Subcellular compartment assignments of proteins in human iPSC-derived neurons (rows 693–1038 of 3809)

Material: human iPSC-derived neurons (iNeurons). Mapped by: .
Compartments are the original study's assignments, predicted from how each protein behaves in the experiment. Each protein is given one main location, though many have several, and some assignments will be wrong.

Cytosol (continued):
• QRICH1 (Transcriptional regulator QRICH1)
• RAB3GAP1 (Rab3 GTPase-activating protein catalytic subunit)
• RABEP1 (Rab GTPase-binding effector protein 1)
• RABEPK (Rab9 effector protein with kelch motifs)
• RABGAP1L (Rab GTPase-activating protein 1-like)
• RABGGTA (Geranylgeranyl transferase type-2 subunit alpha)
• RABGGTB (Geranylgeranyl transferase type-2 subunit beta)
• RABIF (Guanine nucleotide exchange factor MSS4)
• RAD23B (UV excision repair protein RAD23 homolog B)
• RALGPS1 (Ras-specific guanine nucleotide-releasing factor RalGPS1)
• RANBP17 (Ran-binding protein 17)
• RAP1GAP (Rap1 GTPase-activating protein 1) [UniProt gives Golgi]
• RAP1GDS1 (Rap1 GTPase-GDP dissociation stimulator 1)
• RASSF2 (Ras association domain-containing protein 2)
• RBBP9 (Serine hydrolase RBBP9)
• RBKS (Ribokinase)
• RBP1 (Retinol binding protein 1)
• RCAN3 (Calcipressin-3)
• RCCD1 (RCC1 domain-containing protein 1) [UniProt gives chromosome]
• RELA (RELA protein)
• RELCH (RAB11-binding protein RELCH)
• RFK (Riboflavin kinase)
• RGS10 (Regulator of G-protein signaling 10)
• RIC8A (Chaperone Ric-8A)
• RIMOC1 (RAB7A-interacting MON1-CCZ1 complex subunit 1)
• RNASEL (2-5A-dependent ribonuclease)
• RNF126 (E3 ubiquitin-protein ligase RNF126)
• RNF31 (E3 ubiquitin-protein ligase RNF31)
• RNH1 (Ribonuclease inhibitor)
• RNPEP (Aminopeptidase B) [UniProt gives secreted]
• RPA3 (Replication protein A 14 kDa subunit) [UniProt gives nucleus]
• RPS6KA3 (Ribosomal protein S6 kinase alpha-3)
• RPS6KB1 (Ribosomal protein S6 kinase beta-1)
• RRAGA (Ras-related GTP-binding protein A)
• RRM1 (Ribonucleoside-diphosphate reductase large subunit)
• RRM2B (Ribonucleoside-diphosphate reductase subunit M2 B)
• RUFY3 (Protein RUFY3)
• SARM1 (NAD(+) hydrolase SARM1)
• SARS1 (Serine--tRNA ligase, cytoplasmic)
• SCRN1 (Secernin-1)
• SEC31A (Protein transport protein Sec31A)
• SENP8 (Sentrin-specific protease 8)
• SEPHS1 (Selenide, water dikinase 1)
• SEPHS2 (Selenide, water dikinase 2)
• SERPINB6 (Serpin B6)
• SERPINB8 (Serpin B8)
• SERPINB9 (Serpin B9)
• SGTA (Small glutamine-rich tetratricopeptide repeat-containing protein alpha)
• SGTB (Small glutamine-rich tetratricopeptide repeat-containing protein beta)
• SH3BGRL (Adapter SH3BGRL)
• SH3BGRL3 (SH3 domain-binding glutamic acid-rich-like protein 3)
• SH3BP5L (SH3 domain-binding protein 5-like)
• SH3GL1 (Endophilin-A2)
• SH3GLB2 (Endophilin-B2)
• SHISA2 (Protein shisa-2 homolog) [UniProt gives endoplasmic reticulum]
• SHPK (Sedoheptulokinase)
• SHROOM2 (Protein Shroom2)
• SHTN1 (Shootin-1)
• SIRT2 (NAD-dependent protein deacetylase sirtuin-2)
• SLK (STE20-like serine/threonine-protein kinase)
• SMS (Spermine synthase)
• SMYD5 (Protein-lysine N-trimethyltransferase SMYD5)
• SNCB (Beta-synuclein)
• SNRPA (U1 small nuclear ribonucleoprotein A) [UniProt gives nucleus]
• SNUPN (Snurportin-1)
• SOD1 (Superoxide dismutase [Cu-Zn])
• SORD (Sorbitol dehydrogenase) [UniProt gives mitochondrion and cell projection]
• SOS1 (Son of sevenless homolog 1)
• SPAG7 (Sperm-associated antigen 7) [UniProt gives nucleus]
• SPG11 (Spatacsin)
• SRGAP3 (SLIT-ROBO Rho GTPase-activating protein 3)
• SRM (Spermidine synthase)
• SRSF5 (Serine/arginine-rich splicing factor 5) [UniProt gives nucleus]
• STAMBPL1 (AMSH-like protease)
• STARD10 (START domain-containing protein 10)
• STAT5B (Signal transducer and activator of transcription 5B)
• STIP1 (Stress-induced-phosphoprotein 1)
• STK38 (Serine/threonine-protein kinase 38)
• STK38L (Serine/threonine-protein kinase 38-like)
• STK4 (Serine/threonine-protein kinase 4)
• STMN1 (Stathmin)
• STRAP (Serine-threonine kinase receptor-associated protein)
• SUGT1 (Protein SGT1 homolog)
• SULT4A1 (Sulfotransferase 4A1)
• SUPT4H1 (Transcription elongation factor SPT4) [UniProt gives nucleus]
• SWAP70 (Switch-associated protein 70)
• SYNRG (Synergin gamma)
• TARS1 (Threonine--tRNA ligase 1, cytoplasmic)
• TBC1D13 (TBC1 domain family member 13)
• TBC1D17 (TBC1 domain family member 17)
• TBC1D22A (TBC1 domain family member 22A)
• TBC1D9B (TBC1 domain family member 9B) [UniProt gives membrane]
• TBCC (Tubulin-specific chaperone C)
• TBCE (Tubulin-specific chaperone E)
• TBCEL (Tubulin-specific chaperone cofactor E-like protein)
• TCEAL5 (Transcription elongation factor A protein-like 5) [UniProt gives nucleus]
• TCP1 (T-complex protein 1 subunit alpha)
• TCP11L1 (T-complex protein 11-like protein 1)
• TGFBRAP1 (Transforming growth factor-beta receptor-associated protein 1)
• THOP1 (Thimet oligopeptidase)
• TIGAR (Fructose-2,6-bisphosphatase TIGAR)
• TIPRL (TIP41-like protein)
• TKFC (Triokinase/FMN cyclase)
• TKT (Transketolase)
• TLE3 (Transducin-like enhancer protein 3) [UniProt gives nucleus]
• TMOD1 (Tropomodulin-1)
• TMSB10 (Thymosin beta-10)
• TMSB15A (Thymosin beta-15A)
• TNPO2 (Transportin-2)
• TNPO3 (Transportin-3)
• TOLLIP (Toll-interacting protein)
• TP53I3 (Quinone oxidoreductase PIG3)
• TPD52 (Tumor protein D52)
• TPI1 (Triosephosphate isomerase)
• TPM3 (Tropomyosin alpha-3 chain)
• TPMT (Thiopurine S-methyltransferase)
• TPPP3 (Tubulin polymerization-promoting protein family member 3)
• TPT1 (Translationally-controlled tumor protein)
• TRAF6 (TNF receptor-associated factor 6)
• TRAFD1 (TRAF-type zinc finger domain-containing protein 1)
• TRIM26 (Tripartite motif-containing protein 26)
• TSC1 (Hamartin)
• TSC22D4 (TSC22 domain family protein 4)
• TSNAX (Translin-associated protein X)
• TSR2 (Pre-rRNA-processing protein TSR2 homolog)
• TTC1 (Tetratricopeptide repeat protein 1)
• TTC9 (Tetratricopeptide repeat protein 9A)
• TTI2 (TELO2-interacting protein 2)
• TTL (Tubulin--tyrosine ligase)
• TTLL12 (Tubulin--tyrosine ligase-like protein 12)
• TUBA1C (Tubulin alpha-1C chain)
• TUBAL3 (Tubulin alpha chain-like 3)
• TUBB (Tubulin beta chain)
• TUBB2B (Tubulin beta-2B chain)
• TUBB3 (Tubulin beta-3 chain)
• TUBB4A (Tubulin beta-4A chain)
• TUBB6 (Tubulin beta-6 chain)
• TUSC2 (Tumor suppressor candidate 2)
• TWF1 (Twinfilin-1)
• TXN (Thioredoxin)
• TXNDC17 (Thioredoxin domain-containing protein 17)
• TXNDC9 (Thioredoxin domain-containing protein 9)
• TXNL1 (Thioredoxin-like protein 1)
• UAP1 (UDP-N-acetylhexosamine pyrophosphorylase)
• UBA1 (Ubiquitin-like modifier-activating enzyme 1)
• UBA5 (Ubiquitin-like modifier-activating enzyme 5)
• UBA6 (Ubiquitin-like modifier-activating enzyme 6)
• UBASH3B (Ubiquitin-associated and SH3 domain-containing protein B)
• UBE2A (Ubiquitin-conjugating enzyme E2 A) [UniProt gives late endosome and lysosome]
• UBE2G1 (Ubiquitin-conjugating enzyme E2 G1)
• UBE2K (Ubiquitin-conjugating enzyme E2 K)
• UBE2M (NEDD8-conjugating enzyme Ubc12)
• UBE2N (Ubiquitin-conjugating enzyme E2 N)
• UBE2O ((E3-independent) E2 ubiquitin-conjugating enzyme)
• UBE2Q1 (Ubiquitin-conjugating enzyme E2 Q1)
• UBE2R2 (Ubiquitin-conjugating enzyme E2 R2)
• UBE2V1 (Ubiquitin-conjugating enzyme E2 variant 1) [UniProt gives nucleus]
• UBE2Z (Ubiquitin-conjugating enzyme E2 Z)
• UBE3A (Ubiquitin-protein ligase E3A)
• UBE4A (Ubiquitin conjugation factor E4 A)
• UBE4B (Ubiquitin conjugation factor E4 B)
• UBL7 (Ubiquitin-like protein 7)
• UBLCP1 (Ubiquitin-like domain-containing CTD phosphatase 1) [UniProt gives nucleus]
• UBXN6 (UBX domain-containing protein 6)
• UCHL1 (Ubiquitin carboxyl-terminal hydrolase isozyme L1)
• UCHL3 (Ubiquitin carboxyl-terminal hydrolase isozyme L3)
• UCHL5 (Ubiquitin carboxyl-terminal hydrolase)
• UGDH (UDP-glucose 6-dehydrogenase)
• UGP2 (UTP--glucose-1-phosphate uridylyltransferase)
• UMPS (Uridine 5'-monophosphate synthase)
• UROD (Uroporphyrinogen decarboxylase)
• USP14 (Ubiquitin carboxyl-terminal hydrolase 14)
• USP47 (Ubiquitin carboxyl-terminal hydrolase 47)
• USP5 (Ubiquitin carboxyl-terminal hydrolase 5)
• USP7 (Ubiquitin carboxyl-terminal hydrolase 7)
• USP9Y (Ubiquitin carboxyl-terminal hydrolase 9Y)
• VAT1L (Synaptic vesicle membrane protein VAT-1 homolog-like)
• VBP1 (Prefoldin subunit 3)
• VCL (Vinculin)
• VCPKMT (Protein N-lysine methyltransferase METTL21D)
• VIPAS39 (Spermatogenesis-defective protein 39 homolog)
• VPS16 (Vacuolar protein sorting-associated protein 16 homolog)
• VPS25 (Vacuolar protein-sorting-associated protein 25)
• VPS35L (VPS35 endosomal protein-sorting factor-like) [UniProt gives membrane and endosome]
• VPS36 (Vacuolar protein-sorting-associated protein 36)
• VPS37A (Vacuolar protein sorting-associated protein 37A) [UniProt gives late endosome membrane and nucleus]
• VPS37C (Vacuolar protein sorting-associated protein 37C) [UniProt gives late endosome membrane]
• VPS4A (Vacuolar protein sorting-associated protein 4A)
• VPS4B (Vacuolar protein sorting-associated protein 4B) [UniProt gives late endosome membrane]
• VTA1 (Vacuolar protein sorting-associated protein VTA1 homolog)
• WASH3P (Putative WAS protein family homolog 3)
• WASHC3 (WASH complex subunit 3) [UniProt gives early endosome]
• WDCP (WD repeat and coiled-coil-containing protein)
• WDFY2 (WD repeat and FYVE domain-containing protein 2)
• WDR44 (WD repeat-containing protein 44)
• WDR54 (WD repeat-containing protein 54)
• WDR81 (WD repeat-containing protein 81)
• WDTC1 (WD and tetratricopeptide repeats protein 1)
• XPNPEP1 (Xaa-Pro aminopeptidase 1)
• XPO4 (Exportin-4)
• XPO7 (Exportin-7)
• XPOT (Exportin-T)
• YARS1 (Tyrosine--tRNA ligase, cytoplasmic)
• YWHAG (14-3-3 protein gamma)
• YWHAH (14-3-3 protein eta)
• YWHAQ (14-3-3 protein theta)
• ZNF428 (Zinc finger protein 428)
• ZPR1 (Zinc finger protein ZPR1)
• ZRANB2 (Zinc finger Ran-binding domain-containing protein 2) [UniProt gives nucleus]

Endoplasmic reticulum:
• A0A087WZ62 (Mannosyltransferase)
• ABCB9 (ABC-type oligopeptide transporter ABCB9) [UniProt gives lysosome]
• ABCF1 (ATP-binding cassette sub-family F member 1)
• ABHD16A (Phosphatidylserine lipase ABHD16A)
• ABHD6 (Monoacylglycerol lipase ABHD6) [UniProt gives late endosome membrane and lysosome]
• ACSL3 (Fatty acid CoA ligase Acsl3)
• ACSL4 (Long-chain-fatty-acid--CoA ligase 4)
• AGPAT3 (1-acyl-sn-glycerol-3-phosphate acyltransferase gamma)
• AGPAT4 (1-acyl-sn-glycerol-3-phosphate acyltransferase delta)
• ALDH3A2 (Aldehyde dehydrogenase family 3 member A2)
• ALG1 (Chitobiosyldiphosphodolichol beta-mannosyltransferase)
• ALG11 (GDP-Man:Man(3)GlcNAc(2)-PP-Dol alpha-1,2-mannosyltransferase)
• ALG2 (Alpha-1,3/1,6-mannosyltransferase ALG2)
• ALG5 (Dolichyl-phosphate beta-glucosyltransferase)
• AMFR (E3 ubiquitin-protein ligase AMFR)
• ANKLE2 (Ankyrin repeat and LEM domain-containing protein 2)
• ANKRD46 (Ankyrin repeat domain-containing protein 46)
• ANO10 (Anoctamin-10) [UniProt gives cell membrane]
• ANO8 (Anoctamin-8) [UniProt gives cell membrane]
• APMAP (Adipocyte plasma membrane-associated protein)
• ARHGAP26 (Rho GTPase-activating protein 26) [UniProt gives endosome membrane and cytoplasm]
• ARL1 (ADP-ribosylation factor-like protein 1) [UniProt gives Golgi and membrane]
• ARL6 (ADP-ribosylation factor-like protein 6) [UniProt gives cell projection and cilium membrane]
• ARL6IP5 (PRA1 family protein 3)
• ASCC3 (Activating signal cointegrator 1 complex subunit 3) [UniProt gives nucleus and cytoplasm]
• ASPH (Aspartyl/asparaginyl beta-hydroxylase)
• ASPHD2 (Aspartate beta-hydroxylase domain-containing protein 2)
• ATL2 (Atlastin-2)
• ATP13A1 (Endoplasmic reticulum transmembrane helix translocase)
• ATP2A2 (Sarcoplasmic/endoplasmic reticulum calcium ATPase 2)
• AUP1 (Lipid droplet-regulating VLDL assembly factor AUP1)
• B3GLCT (Beta-1,3-glucosyltransferase)
• BACE1 (Beta-secretase 1)
• BAG2 (BAG family molecular chaperone regulator 2)
• BCAP31 (B-cell receptor-associated protein 31)
• C18orf32 (UPF0729 protein C18orf32)
• C19orf25 (UPF0449 protein C19orf25)
• C2CD2 (C2 domain-containing protein 2)
• C2CD2L (Phospholipid transfer protein C2CD2L)
• CACHD1 (VWFA and cache domain-containing protein 1)
• CACNA1H (Voltage-dependent T-type calcium channel subunit alpha-1H) [UniProt gives cell membrane]
• CALB2 (Calretinin) [UniProt gives synapse and cell projection]
• CALR (Calreticulin)
• CALU (Calumenin)
• CAMLG (Guided entry of tail-anchored proteins factor CAMLG)
• CCDC134 (Coiled-coil domain-containing protein 134)
• CCDC47 (PAT complex subunit CCDC47)
• CDC23 (Cell division cycle protein 23 homolog)
• CDIPT (CDP-diacylglycerol--inositol 3-phosphatidyltransferase)
• CDK5RAP3 (CDK5 regulatory subunit-associated protein 3)
• CDKAL1 (Threonylcarbamoyladenosine tRNA methylthiotransferase)
• CDR2L (Cerebellar degeneration-related protein 2-like)
• CDS1 (Phosphatidate cytidylyltransferase 1)
• CDS2 (Phosphatidate cytidylyltransferase 2)
• CELF6 (CUGBP Elav-like family member 6) [UniProt gives nucleus and cytoplasm]
• CEPT1 (Choline/ethanolaminephosphotransferase 1)
• CERS1 (Ceramide synthase 1)
• CERS2 (Ceramide synthase 2)
• CERS6 (Ceramide synthase 6)
• CES2 (Cocaine esterase)
• CHP1 (Calcineurin B homologous protein 1)
• CHRNA4 (Neuronal acetylcholine receptor subunit alpha-4) [UniProt gives synaptic cell membrane and cell membrane]
• CISD2 (CDGSH iron-sulfur domain-containing protein 2)
• CKAP4 (Cytoskeleton-associated protein 4)
• CLGN (Calmegin)
• CLPTM1 (Putative lipid scramblase CLPTM1)
• CNPY2 (Protein canopy homolog 2)
• CNPY3 (Protein canopy homolog 3)
• CNPY4 (Protein canopy homolog 4) [UniProt gives secreted]
• CNST (Consortin) [UniProt gives cell membrane and Golgi]
• COLGALT1 (Procollagen galactosyltransferase 1)
• COPB1 (Coatomer subunit beta)
• COPB2 (Coatomer subunit beta') [UniProt gives cytoplasm and cytosol]
• COPG2 (Coatomer subunit gamma-2) [UniProt gives cytoplasm and cytosol]
• CPT1C (Palmitoyl thioesterase CPT1C)
• CRELD1 (Protein disulfide isomerase CRELD1)
• CRELD2 (Protein disulfide isomerase CRELD2)
• CRTAP (Cartilage-associated protein) [UniProt gives secreted and extracellular space]
• CTDNEP1 (CTD nuclear envelope phosphatase 1)
• CTDP1 (RNA polymerase II subunit A C-terminal domain phosphatase) [UniProt gives nucleus and cytoplasm]
• CUL4A (Cullin-4A)
• CYB5A (Cytochrome b5)
• CYB5B (Cytochrome b5 type B) [UniProt gives mitochondrion]
• CYB5D2 (Neuferricin) [UniProt gives secreted]
• CYBC1 (Cytochrome b-245 chaperone 1)
• CYP20A1 (Cytochrome P450 20A1)
• CYP2U1 (Cytochrome P450 2U1)
• CYP4X1 (Cytochrome P450 4X1)
• CYP51A1 (Lanosterol 14-alpha demethylase)
• DAD1 (Dolichyl-diphosphooligosaccharide--protein glycosyltransferase subunit DAD1)
• DCAF1 (DDB1- and CUL4-associated factor 1) [UniProt gives cytoplasm and nucleus]
• DCAKD (Dephospho-CoA kinase domain-containing protein)
• DCTN4 (Dynactin subunit 4) [UniProt gives cytoplasm and cytoskeleton]
• DDOST (Dolichyl-diphosphooligosaccharide--protein glycosyltransferase 48 kDa subunit)
• DDRGK1 (DDRGK domain-containing protein 1)
• DEGS1 (Sphingolipid delta(4)-desaturase DES1)
• DERL1 (Derlin-1)
• DERL2 (Derlin-2)
• DGAT1 (Diacylglycerol O-acyltransferase 1)
• DHCR24 (Delta(24)-sterol reductase)
• DHRS7B (Dehydrogenase/reductase SDR family member 7B)
• DHRSX (Polyprenol dehydrogenase) [UniProt gives lipid droplet and secreted]
• DMAC1 (Distal membrane-arm assembly complex protein 1) [UniProt gives mitochondrion]
• DMTN (Dematin) [UniProt gives cytoplasm and cytosol]
• DNAJA2 (DnaJ homolog subfamily A member 2)
• DNAJB11 (DnaJ homolog subfamily B member 11)
• DNAJB14 (DnaJ homolog subfamily B member 14)
• DNAJC10 (DnaJ homolog subfamily C member 10)
• DNAJC18 (DnaJ homolog subfamily C member 18)
• DNAJC3 (DnaJ homolog subfamily C member 3)
• DNAJC7 (DnaJ homolog subfamily C member 7) [UniProt gives cytoplasm and nucleus]
• DPAGT1 (UDP-N-acetylglucosamine--dolichyl-phosphate N-acetylglucosaminephosphotransferase)
• DPM1 (Dolichol-phosphate mannosyltransferase subunit 1)
• DPM3 (Dolichol-phosphate mannosyltransferase subunit 3)
• DPY19L1 (Dpy-19 like C-mannosyltransferase 1)
• DUS4L-BCAP29 (tRNA-dihydrouridine(20a/20b) synthase [NAD(P)+]-like)
• DYNLL2 (Dynein light chain 2, cytoplasmic) [UniProt gives cytoplasm and cytoskeleton]
• EBP (3-beta-hydroxysteroid-Delta(8),Delta(7)-isomerase)
• EEF1D (Elongation factor 1-delta) [UniProt gives nucleus]
• EI24 (Etoposide-induced protein 2.4 homolog)
• EIF2AK2 (Interferon-induced, double-stranded RNA-activated protein kinase) [UniProt gives cytoplasm and nucleus]
• EIF2AK3 (Eukaryotic translation initiation factor 2-alpha kinase 3)
• ELAC2 (Zinc phosphodiesterase ELAC protein 2) [UniProt gives mitochondrion and nucleus]
• ELMOD2 (ELMO domain-containing protein 2)
• ELOVL4 (Very long chain fatty acid elongase 4)
• ELOVL5 (Very long chain fatty acid elongase 5)
• EMC1 (ER membrane protein complex subunit 1)
• EMC10 (ER membrane protein complex subunit 10)
• EMC2 (ER membrane protein complex subunit 2)
• EMC3 (ER membrane protein complex subunit 3)
• EMC7 (Endoplasmic reticulum membrane protein complex subunit 7)
• EMC8 (ER membrane protein complex subunit 8)
• EMD (Emerin) [UniProt gives nucleus]
• ENDOD1 (Endonuclease domain-containing 1 protein) [UniProt gives secreted]
• ENTPD5 (Nucleoside diphosphate phosphatase ENTPD5)
• EPHX1 (Epoxide hydrolase 1)
• ERG28 (Ergosterol biosynthetic protein 28 homolog)